# N-Ribosylnicotinamide

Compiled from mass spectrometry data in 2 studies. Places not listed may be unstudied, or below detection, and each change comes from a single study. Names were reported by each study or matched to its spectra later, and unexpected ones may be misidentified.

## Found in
* larva (Danio rerio) | 1 study
* skeletal muscle (Mus musculus) | 1 study
* soft tissue sarcoma (Mus musculus) | 1 study